# Metabolites in cecal contents of gnotobiotic mice colonized by toxin-deficient Clostridioides difficile R20291

Germ-free Swiss Webster mice carrying Bacteroides thetaiotaomicron, Clostridium sporogenes and Escherichia coli were infected with an R20291 mutant of Clostridioides difficile. The mutant lacks toxins TcdA and TcdB and the binary toxin CDT, so it colonizes without the toxin-driven colitis of the parent strain. Cecal contents taken five days after infection were analysed by GC-TOF mass spectrometry after silylation.

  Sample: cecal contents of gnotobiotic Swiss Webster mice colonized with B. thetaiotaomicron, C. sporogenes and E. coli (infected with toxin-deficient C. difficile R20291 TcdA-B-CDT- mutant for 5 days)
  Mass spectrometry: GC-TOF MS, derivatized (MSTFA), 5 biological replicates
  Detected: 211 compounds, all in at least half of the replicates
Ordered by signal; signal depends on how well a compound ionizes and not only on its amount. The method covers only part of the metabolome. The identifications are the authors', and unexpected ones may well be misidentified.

5-Aminovaleric acid; Pinitol; Urea; Pyroglutamic acid; Stearic acid; Glutamic acid; Succinic acid; myo-Inositol; Aspartic acid; MG 18:1; Glycerol; Citrulline; Leucine; Palmitic acid; Cholesterol; 3-Aminoglutaric acid; Lysine; Xylose; Linoleic acid; Serine; beta-Sitosterol; Valine; Isoleucine; Orotic acid; Tyrosine.
4-Hydroxyphenylacetic acid; Oleic acid; Phenylalanine; Arachidic acid; Methylmalonic acid; Phosphate; 3-(4-Hydroxyphenyl)propionic acid; Behenic acid; Asparagine; 2-Hydroxyglutaric acid; Fumaric acid; Isopentadecanoic acid; Citric acid; Glyceric acid; Pentadecanoic acid; Gentiobiose; Maltose; Ornithine; Uridine; Methionine; Creatinine; Methionine sulfoxide; Arabinose; Glycerol 3-galactoside; Nicotinic acid.
Proline; Uracil; Linolenic acid; Glucose; Arachidonic acid; Ribose; Glycine; Malic acid; Tryptophan; Lactic acid; Mannose; Diglycerol; 1,5-Anhydroglucitol; Indole-3-propionic acid; Heptadecanoic acid; Hydrocinnamic acid; N-Carbamoylaspartic acid; Ribonic acid; Phenylacetic acid; Putrescine; Hydroxycarbamic acid; Glycolic acid; Pentonic acid; Glutamine; Inosine.
2,5-Dihydroxypyrazine; Indole-3-acetic acid; Thymine; Sorbitol; Methyl galactoside; 3-Hydroxybutyric acid; Hypoxanthine; Inositol 4-phosphate; Glucose 1-phosphate; trans-4-Hydroxyproline; Galacturonic acid; Alanine; UDP-glucuronic acid; Gamma-tocopherol; Lauric acid; Daidzein; Myristic acid; Chimyl alcohol; Parabanic acid; 4-Hydroxybutyric acid; 2-Hydroxyvaleric acid; Nonadecanoic acid; Sucrose; Isothreonic acid; Histidine.
2-Aminobutyric acid; 1,2-Anhydro-myo-inositol; N-Acetylaspartic acid; Threonine; Tagatose; alpha-Tocopherol; Shikimic acid; Trehalose; Montanic acid; 1,3-Propanediol; 3,6-Anhydrogalactose; Threitol or Erythritol; Phenol; 3,6-Anhydroglucose; Pyrophosphate; Sphingosine; 4-Hydroxybenzoic acid; Lyxose; Cellobiose; Homocystine; Isoheptadecanoic acid; 2-Deoxyerythritol; Fructose; Lignoceric acid; Threonic acid.
Caffeic acid; Mannitol; Ala-Ala; 2-Deoxytetronic acid; Gly-Pro; Xanthine; Mannonic acid; Indole-3-lactic acid; Phytol; Ferulic acid; Guanosine; Cysteine; Tocopherol acetate; 1-Methylinosine; MG 18:0; Malonic acid; 2-Hydroxyhexanoic acid; Maltotriose; Thymidine; Adenine; Guanine; Levoglucosan; Hexacosanoic acid; Pyruvic acid; Adipic acid.
Palmitoleic acid; Glycerol 3-phosphate; Capric acid; Gondoic acid; 5-Methoxytryptamine; Dihydrocholesterol; Vanillic acid; 3-Phenyllactic acid; Ethanolamine phosphate; Sinapic acid; Adenosine; Pentitol; 2-Aminoadipic acid; Isocitric acid; Deoxyguanosine; N-Acetylhexosamine; Dehydroabietic acid; Urocanic acid; beta-Alanine; Dihydrouracil; Maltitol; Maltotriitol; Aminomalonic acid; Cystine; Ketohexose.
Quinolinic acid; Quinic acid; Stigmasterol; Pseudouridine; Digalacturonic acid; Lactitol; Oxalic acid; Indoxyl sulfate; Hexuronic acid; MG 14:0; Enolpyruvic acid; Allantoic acid; Citramalic acid; Glutaric acid; N-Acetylmannosamine; Pimelic acid; Aconitic acid; 4-Hydroxyphenyllactic acid; Phenylethylamine; 2,6-Diaminopimelic acid; Uric acid; Glucaric acid; Phosphoethanolamine; Melibiose; Gluconic acid lactone.
Glycerol 2-phosphate; Pantothenic acid; Gluconic acid; 3-Aminoisobutyric acid; Galactonic acid; 3-Hydroxy-3-methylglutaric acid; p-Tolyl glucuronide; 1-Methyladenosine; UDP-N-acetylglucosamine; Mucic acid; 2,3-Dihydroxybutanoic acid.

5-Aminovaleric acid is the most intense metabolite, consistent with active reductive proline metabolism in the lumen. The plant-derived dietary compound pinitol, together with urea and pyroglutamic acid, also ranks near the top.